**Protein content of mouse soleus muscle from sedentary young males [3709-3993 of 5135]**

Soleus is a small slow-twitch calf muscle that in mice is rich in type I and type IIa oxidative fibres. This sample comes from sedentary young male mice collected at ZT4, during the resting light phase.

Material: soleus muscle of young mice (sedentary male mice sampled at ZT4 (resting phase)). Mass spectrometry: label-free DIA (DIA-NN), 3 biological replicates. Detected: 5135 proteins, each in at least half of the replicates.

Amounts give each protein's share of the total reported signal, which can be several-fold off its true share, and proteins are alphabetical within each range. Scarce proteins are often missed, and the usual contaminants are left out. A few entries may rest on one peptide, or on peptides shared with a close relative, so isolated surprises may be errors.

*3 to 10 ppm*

| Symbol | Protein |
| --- | --- |
| Abca9 | ATP-binding cassette sub-family A member 9 |
| Abraxas2 | BRISC complex subunit Abraxas 2 |
| Acin1 | Apoptotic chromatin condensation inducer in the nucleus |
| Actr3b | Actin-related protein 3B |
| Adamtsl5 | ADAMTS-like 5 |
| Adcy9 | Adenylate cyclase type 9 |
| Agpat5 | 1-acyl-sn-glycerol-3-phosphate acyltransferase epsilon |
| Alox5ap | Arachidonate 5-lipoxygenase-activating protein |
| Amotl1 | Angiomotin-like protein 1 |
| Ap4e1 | AP-4 complex subunit epsilon-1 |
| Ap4s1 | AP-4 complex subunit sigma-1 |
| Apom | Apolipoprotein M |
| Arap1 | Arf-GAP with Rho-GAP domain, ANK repeat and PH domain-containing protein 1 |
| Armc10 | Armadillo repeat-containing protein 10 |
| Armc8 | Armadillo repeat-containing protein 8 |
| Ascc3 | Activating signal cointegrator 1 complex subunit 3 |
| Atg4b | Cysteine protease |
| Atp11b | Phospholipid-transporting ATPase IF |
| Atp2b2 | Plasma membrane calcium-transporting ATPase 2 |
| Bclaf1 | Bcl-2-associated transcription factor 1 |
| Bet1 | BET1 homolog |
| Bicd2 | Protein bicaudal D homolog 2 |
| Bub3 | Mitotic checkpoint protein BUB3 |
| Cacng6 | Voltage-dependent calcium channel gamma-6 subunit |
| Cbfb | Core-binding factor subunit beta |
| Cc2d1b | Coiled-coil and C2 domain-containing protein 1B |
| Ccar1 | Cell division cycle and apoptosis regulator protein 1 |
| Ccdc124 | Coiled-coil domain-containing protein 124 |
| Cdip1 | Cell death-inducing p53-target protein 1 |
| Cdkn1b | Cyclin-dependent kinase inhibitor 1B |
| Chac2 | Putative glutathione-specific gamma-glutamylcyclotransferase 2 |
| Chchd5 | Coiled-coil-helix-coiled-coil-helix domain-containing protein 5 |
| Chtop | Chromatin target of PRMT1 protein |
| Cntfr | Ciliary neurotrophic factor receptor subunit alpha |
| Col14a1 | Collagen alpha-1(XIV) chain |
| Commd5 | COMM domain-containing protein 5 |
| Commd9 | COMM domain-containing protein 9 |
| Cpm | Carboxypeptidase M |
| Crbn | Protein cereblon |
| Crppa | D-ribitol-5-phosphate cytidylyltransferase |
| Csnk2a2 | Casein kinase II subunit alpha' |
| Ctps2 | CTP synthase 2 |
| Ctsc | Dipeptidyl peptidase 1 |
| Cyp4b1 | Cytochrome P450 4B1 |
| Dab2 | Disabled homolog 2 |
| Dab2ip | Disabled homolog 2-interacting protein |
| Daglb | Diacylglycerol lipase-beta |
| Ddx42 | ATP-dependent RNA helicase DDX42 |
| Dip2b | Disco-interacting protein 2 homolog B |
| Dmpk | Myotonin-protein kinase |
| Dnaaf10 | Dynein axonemal assembly factor 10 |
| Dnajb6 | DnaJ homolog subfamily B member 6 |
| Dnajc13 | DnaJ heat shock protein family (Hsp40) member C13 |
| Dnajc30 | DnaJ homolog subfamily C member 30, mitochondrial |
| Dnm3 | Dynamin-3 |
| Dock9 | Dock9 protein |
| Dtd1 | D-aminoacyl-tRNA deacylase 1 |
| Dtx3l | E3 ubiquitin-protein ligase DTX3L |
| Eef1akmt2 | EEF1A lysine methyltransferase 2 |
| Efemp2 | EGF-containing fibulin-like extracellular matrix protein 2 |
| Ei24 | Etoposide-induced protein 2.4 |
| Elp2 | Elongator complex protein 2 |
| Emilin1 | EMILIN-1 |
| Ergic2 | Endoplasmic reticulum-Golgi intermediate compartment protein 2 |
| Esam | Endothelial cell-selective adhesion molecule |
| Exoc2 | Exocyst complex component 2 |
| Exoc3 | Exocyst complex component 3 |
| Exosc4 | Exosome complex component RRP41 |
| F10 | Coagulation factor X |
| F13b | Coagulation factor XIII B chain |
| Fam114a1 | Protein Noxp20 |
| Fam98c | Family with sequence similarity 98, member C |
| Fau | Ubiquitin-like FUBI-ribosomal protein eS30 fusion protein |
| Fbxo7 | F-box only protein 7 |
| Fcho2 | F-BAR domain only protein 2 |
| Fmc1 | Protein FMC1 homolog |
| Galk2 | N-acetylgalactosamine kinase |
| Galm | Galactose mutarotase |
| Gar1 | H/ACA ribonucleoprotein complex subunit 1 |
| Gdpgp1 | GDP-D-glucose phosphorylase 1 |
| Ggps1 | Geranylgeranyl pyrophosphate synthase |
| Ghdc | GH3 domain-containing protein |
| Gigyf2 | GRB10-interacting GYF protein 2 |
| Gng2 | Guanine nucleotide-binding protein G(I)/G(S)/G(O) subunit gamma-2 |
| Gopc | Golgi-associated PDZ and coiled-coil motif-containing protein |
| Gripap1 | GRIP1-associated protein 1 |
| Grk2 | Beta-adrenergic receptor kinase 1 |
| Gtdc1 | tRNA-queuosine alpha-mannosyltransferase |
| Gucy1a1 | Guanylate cyclase soluble subunit alpha-1 |
| Gvin1 | Interferon-induced very large GTPase 1 |
| H13 | Histocompatibility 13 |
| Hacl1 | 2-hydroxyacyl-CoA lyase 1 |
| Hbb-bh0/Hbb-bh1 | Hemoglobin subunit beta-H0 |
| Hdhd3 | Haloacid dehalogenase-like hydrolase domain-containing protein 3 |
| Heatr5a | HEAT repeat-containing protein 5A |
| Hmgn1 | Non-histone chromosomal protein HMG-14 |
| Hnrnph3 | Heterogeneous nuclear ribonucleoprotein H3 |
| Hp | Haptoglobin |
| Hsd11b1 | 11-beta-hydroxysteroid dehydrogenase 1 |
| Htatsf1 | 17S U2 SnRNP complex component HTATSF1 |
| Icam1 | Intercellular adhesion molecule 1 |
| Ifi205a | Interferon-activable protein 205-A |
| Igfbp7 | Insulin-like growth factor-binding protein 7 |
| Iglv2 | LOC207685 protein |
| Iigp1 | Interferon-inducible GTPase 1 |
| Ik | Protein Red |
| Ilkap | Integrin-linked kinase-associated serine/threonine phosphatase 2C |
| Ipo9 | Importin-9 |
| Isoc2b | Isochorismatase domain-containing protein 2B |
| Itgb5 | Integrin beta-5 |
| Klhl22 | Kelch-like protein 22 |
| Klhl9 | Kelch-like protein 9 |
| Lrrc40 | Leucine-rich repeat-containing protein 40 |
| Lrrc8a | Volume-regulated anion channel subunit LRRC8A |
| Lsm6 | U6 snRNA-associated Sm-like protein LSm6 |
| M6pr | Cation-dependent mannose-6-phosphate receptor |
| Mast2 | Microtubule-associated serine/threonine-protein kinase 2 |
| Mbd2 | Methyl-CpG-binding domain protein 2 |
| Mbl2 | Mannose-binding protein C |
| Mcfd2 | Multiple coagulation factor deficiency protein 2 homolog |
| Metap1d | Methionine aminopeptidase 1D, mitochondrial |
| Micall1 | MICAL-like protein 1 |
| Mmp2 | 72 kDa type IV collagenase |
| Mocs2 | Molybdopterin synthase catalytic subunit |
| Mrpl54 | Large ribosomal subunit protein mL54 |
| Mrps18c | Small ribosomal subunit protein bS18m |
| Mtmr1 | Phosphatidylinositol-3-phosphate phosphatase MTMR1 |
| Mtmr3 | Phosphatidylinositol-3,5-bisphosphate 3-phosphatase MTMR3 |
| Mtpap | Poly(A) RNA polymerase, mitochondrial |
| Mup8 | Major urinary protein 8 |
| Mvk | Mevalonate kinase |
| Mxra7 | Matrix-remodeling-associated protein 7 |
| Myadml2 | Myeloid-associated differentiation marker-like protein 2 |
| Nck2 | Cytoplasmic protein NCK2 |
| Ncoa5 | Nuclear receptor coactivator 5 |
| Ncstn | Nicastrin |
| Nelfcd | Negative elongation factor D |
| Neurl1 | E3 ubiquitin-protein ligase NEURL1 |
| Nolc1 | Nucleolar and coiled-body phosphoprotein 1 |
| Nt5c1a | Cytosolic 5'-nucleotidase 1A |
| Nubp2 | Cytosolic Fe-S cluster assembly factor NUBP2 |
| Nup153 | Nuclear pore complex protein Nup153 |
| Osbpl2 | Oxysterol-binding protein-related protein 2 |
| Osbpl8 | Oxysterol-binding protein-related protein 8 |
| P06330 | Ig heavy chain V region AC38 205.12 |
| P3h4 | Endoplasmic reticulum protein SC65 |
| Pacs2 | Phosphofurin acidic cluster sorting protein 2 |
| Paox | Peroxisomal N(1)-acetyl-spermine/spermidine oxidase |
| Pcif1 | mRNA (2'-O-methyladenosine-N(6)-)-methyltransferase |
| Pcnp | PEST proteolytic signal-containing nuclear protein |
| Pdp2 | [Pyruvate dehydrogenase [acetyl-transferring]]-phosphatase 2, mitochondrial |
| Pf4 | Platelet factor 4 |
| Pgm2l1 | Glucose 1,6-bisphosphate synthase |
| Pi4k2a | Phosphatidylinositol 4-kinase type 2-alpha |
| Pik3r1 | Phosphatidylinositol 3-kinase regulatory subunit alpha |
| Pin4 | Peptidyl-prolyl cis-trans isomerase NIMA-interacting 4 |
| Pithd1 | PITH domain-containing protein 1 |
| Plcd4 | 1-phosphatidylinositol 4,5-bisphosphate phosphodiesterase delta-4 |
| Plekhm2 | Pleckstrin homology domain-containing family M member 2 |
| Pln | Phospholamban |
| Plod1 | Procollagen-lysine,2-oxoglutarate 5-dioxygenase 1 |
| Pofut1 | GDP-fucose protein O-fucosyltransferase 1 |
| Polr2h | DNA-directed RNA polymerases I, II, and III subunit RPABC3 |
| Pon1 | Serum paraoxonase/arylesterase 1 |
| Prpf31 | U4/U6 small nuclear ribonucleoprotein Prp31 |
| Psmf1 | Proteasome inhibitor PI31 subunit |
| Ptbp3 | Polypyrimidine tract-binding protein 3 |
| Ptk2 | Focal adhesion kinase 1 |
| Pxdn | Peroxidasin homolog |
| Pygl | Glycogen phosphorylase, liver form |
| Qsox1 | Sulfhydryl oxidase 1 |
| Rab3ip | RAB3A interacting protein |
| Rab8b | Ras-related protein Rab-8B |
| Ranbp3 | Ran-binding protein 3 |
| Rcan1 | Calcipressin-1 |
| Rcn1 | Reticulocalbin-1 |
| Reep1 | Receptor expression-enhancing protein |
| Retreg3 | Reticulophagy regulator 3 |
| Rnaset2a/Rnaset2b | Ribonuclease T2-A |
| Rnmt | mRNA cap guanine-N(7) methyltransferase |
| Rp2 | Protein XRP2 |
| Rpl37 | Large ribosomal subunit protein eL37 |
| Sap18 | Histone deacetylase complex subunit SAP18 |
| Sart1 | U4/U6.U5 tri-snRNP-associated protein 1 |
| Scamp1 | Secretory carrier-associated membrane protein 1 |
| Scamp4 | Secretory carrier-associated membrane protein 4 |
| Sdcbp | Syntenin-1 |
| Selenoo | Protein adenylyltransferase SelO, mitochondrial |
| Septin5 | Septin-5 |
| Serinc1 | Serine incorporator 1 |
| Sf1 | Splicing factor 1 |
| Sfxn1 | Sideroflexin-1 |
| Sh2d4a | SH2 domain-containing protein 4A |
| Slc16a3 | Monocarboxylate transporter 4 |
| Slc25a10 | Mitochondrial dicarboxylate carrier |
| Slc44a1 | Choline transporter-like protein 1 |
| Smad4 | Mothers against decapentaplegic homolog 4 |
| Smco1 | Single-pass membrane and coiled-coil domain-containing protein 1 |
| Smim8 | Small integral membrane protein 8 |
| Snrpf | Small nuclear ribonucleoprotein F |
| Sntb1 | Beta-1-syntrophin |
| Snx4 | Sorting nexin-4 |
| Son | Protein SON |
| Srpx2 | Sushi repeat-containing protein SRPX2 |
| Srsf6 | Serine/arginine-rich splicing factor 6 |
| Ssrp1 | FACT complex subunit SSRP1 |
| Stard10 | START domain-containing protein 10 |
| Stard7 | StAR-related lipid transfer protein 7, mitochondrial |
| Stau1 | Double-stranded RNA-binding protein Staufen homolog 1 |
| Stxbp1 | Syntaxin-binding protein 1 |
| Tbc1d15 | TBC1 domain family member 15 |
| Tbc1d24 | TBC1 domain family member 24 |
| Thbs2 | Thrombospondin-2 |
| Timp2 | Metalloproteinase inhibitor 2 |
| Tmem120b | Transmembrane protein 120B |
| Tmem63b | Mechanosensitive cation channel TMEM63B |
| Tnik | non-specific serine/threonine protein kinase |
| Tnpo2 | Transportin-2 |
| Tppp | Tubulin polymerization-promoting protein |
| Trak1 | Trafficking protein, kinesin binding 1 |
| Trappc1 | Trafficking protein particle complex subunit 1 |
| Trappc13 | Trafficking protein particle complex subunit 13 |
| Trappc2l | Trafficking protein particle complex subunit 2-like protein |
| Trim7 | RING-type E3 ubiquitin transferase |
| Triobp | TRIO and F-actin-binding protein |
| Ttc39b | Tetratricopeptide repeat protein 39B |
| Ttr | Transthyretin |
| Uba5 | Ubiquitin-like modifier-activating enzyme 5 |
| Ubr2 | E3 ubiquitin-protein ligase UBR2 |
| Usp25 | Ubiquitin carboxyl-terminal hydrolase 25 |
| Vps11 | Vacuolar protein sorting-associated protein 11 homolog |
| Vps26c | Vacuolar protein sorting-associated protein 26C |
| Vps53 | Vacuolar protein sorting-associated protein 53 homolog |
| Wasf2 | Actin-binding protein WASF2 |
| Wasl | Actin nucleation-promoting factor WASL |
| Wdr91 | WD repeat-containing protein 91 |
| Xpnpep3 | Xaa-Pro aminopeptidase 3 |
| Xpo4 | Exportin-4 |
| Xrn2 | 5'-3' exoribonuclease 2 |
| Zfpl1 | Zinc finger protein-like 1 |
| Zfr | Zinc finger RNA-binding protein |
| Znf622 | Cytoplasmic 60S subunit biogenesis factor ZNF622 |
| Znrd2 | Protein ZNRD2 |
| Zw10 | Centromere/kinetochore protein zw10 homolog |

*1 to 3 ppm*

| Gene | Protein name |
| --- | --- |
| Acy3 | N-acyl-aromatic-L-amino acid amidohydrolase (carboxylate-forming) |
| Ak6 | Adenylate kinase isoenzyme 6 |
| Atg4a | Cysteine protease ATG4A |
| Atp6v1g1 | V-type proton ATPase subunit G 1 |
| Bccip | BRCA2 and CDKN1A-interacting protein |
| Capn7 | Calpain-7 |
| Cd59a | CD59A glycoprotein |
| Ces1f | Carboxylesterase 1F |
| Chchd1 | Small ribosomal subunit protein mS37 |
| Commd4 | COMM domain-containing protein 4 |
| D8Ertd738e | Leydig cell tumor 10 kDa protein homolog |
| Dnajb12 | DnaJ homolog subfamily B member 12 |
| Erlec1 | Endoplasmic reticulum lectin 1 |
| Fermt3 | Fermitin family homolog 3 |
| Fsd1l | FSD1-like protein |
| Fundc1 | FUN14 domain-containing protein 1 |
| Igfbp6 | Insulin-like growth factor-binding protein 6 |
| Ikbip | IKBKB interacting protein |
| Ivns1abp | Influenza virus NS1A-binding protein homolog |
| Lims2 | LIM and senescent cell antigen-like-containing domain protein 2 |
| Med24 | Mediator of RNA polymerase II transcription subunit 24 |
| Mical1 | [F-actin]-monooxygenase MICAL1 |
| Noa1 | Nitric oxide-associated protein 1 |
| Pdxdc1 | Pyridoxal-dependent decarboxylase domain-containing protein 1 |
| Pi16 | Peptidase inhibitor 16 |
| Plxnb2 | Plexin-B2 |
| Polr2a | DNA-directed RNA polymerase II subunit RPB1 |
| Polr2g | DNA-directed RNA polymerase II subunit RPB7 |
| Ppp6r2 | Protein phosphatase 6, regulatory subunit 2 |
| Scly | Selenocysteine lyase |
| Serpina3n | Serine (or cysteine) peptidase inhibitor, clade A, member 3N |
| Slc28a2 | Sodium/nucleoside cotransporter 2 |
| Smchd1 | Structural maintenance of chromosomes flexible hinge domain-containing protein 1 |
| Sphk2 | Sphingosine kinase 2 |
| Sptlc1 | Serine palmitoyltransferase 1 |
| Srrt | Serrate RNA effector molecule homolog |
| Srsf11 | Serine and arginine-rich splicing factor 11 |
| Tapbp | Tapasin |
| Trex1 | Three-prime repair exonuclease 1 |
| Vps52 | Vacuolar protein sorting-associated protein 52 homolog |
| Xrcc6 | X-ray repair cross-complementing protein 6 |